Title: NDUFA8, NADH dehydrogenase [ubiquinone] 1 alpha subcomplex subunit 8, Sus scrofa

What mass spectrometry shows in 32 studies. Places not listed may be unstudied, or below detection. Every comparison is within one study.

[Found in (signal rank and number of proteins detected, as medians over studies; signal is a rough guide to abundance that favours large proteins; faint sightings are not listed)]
* left atrium  no. 170 of 5200 (1 study)
* right atrium  no. 190 of 5200 (1 study)
* heart left ventricle  no. 130 of 2400 (2 studies, 87 to 180)
* right ventricle  no. 220 of 5000 (1 study)
* heart  no. 190 of 2400 (1 study)
* left ventricle  no. 290 of 5000 (1 study)
* cecum  no. 240 of 3500 (1 study)
* skeletal muscle  no. 220 of 1900 (2 studies, 210 to 230)
* distal colon  no. 460 of 3200 (1 study)
* proximal colon  no. 500 of 3500 (1 study)
* sperm  no. 340 of 1500 (2 studies, 260 to 420)
* sperm  no. 370 of 1700 (1 study)
* caudate nucleus  no. 740 of 5100 (1 study)
* cerebral cortex  no. 720 of 4600 (1 study)
* granulosa cells  no. 720 of 3700 (2 studies, 580 to 860)
* duodenum  no. 810 of 3500 (1 study)
* vocal fold  no. 560 of 1600 (1 study)
* heart  no. 560 of 1400 (1 study)
* glomerulus  no. 590 of 1400 (1 study)
* liver  no. 1100 of 3700 (2 studies, 850 to 1300)
* jejunum  no. 1000 of 3500 (1 study)
* pancreatic ductal organoids  no. 1800 of 8300 (1 study)
* kidney  no. 1100 of 3300 (1 study)
* lung  no. 1300 of 4200 (2 studies)
* anterior pituitary cells  no. 1800 of 6400 (1 study)
* IPEC-J2 cells (Sus scrofa with Salmonella enterica)  no. 1100 of 2100 (1 study)
* IPEC-J2 cells  no. 1100 of 2000 (1 study)
* pancreas  no. 2100 of 6500 (2 studies, 1600 to 2500)
* fermented sausage (Sus scrofa with Lactococcus lactis)  no. 1200 of 1900 (1 study)
* endometrium  no. 1900 of 5100 (1 study)
* airway leukocytes  no. 1300 of 2400 (1 study)
* lung  no. 1500 of 2800 (2 studies, 300 to 2700)
* stomach pylorus  no. 1700 of 3000 (1 study)
* peripheral blood mononuclear cells  no. 1800 of 2800 (1 study)
* ileum  no. 2100 of 3300 (1 study)
* lung upper lobe  no. 2000 of 2900 (1 study)
* lung lower lobe  no. 2100 of 3200 (1 study)

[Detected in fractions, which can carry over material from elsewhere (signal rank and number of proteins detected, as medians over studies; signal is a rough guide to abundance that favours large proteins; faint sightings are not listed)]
* gastric parietal cells, stimulation-associated vesicles  no. 390 of 2400 (1 study)
* gastric parietal cells, tubulovesicles  no. 450 of 2400 (1 study)

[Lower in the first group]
* Duchenne muscular dystrophy model (DMD exon 52 deletion) vs wild type, in skeletal muscle (tibialis cranialis) of 3.5-month-old pigs: 2.3× (n=3)